Chlorocebus sabaeus PMVK (Phosphomevalonate kinase) [A0A0D9S5C9]

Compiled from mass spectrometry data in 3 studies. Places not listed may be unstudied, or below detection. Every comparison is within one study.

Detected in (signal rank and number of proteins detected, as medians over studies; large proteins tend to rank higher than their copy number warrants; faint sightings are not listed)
* Vero E6 cells [#2000 of 5100 (2 studies, 1700 to 2300)]
* Vero E6 cells (Chlorocebus sabaeus with Severe acute respiratory syndrome coronavirus 2) [#2500 of 5200 (2 studies, 2500 to 2600)]
* COS-7 cells [#4800 of 7900 (1 study)]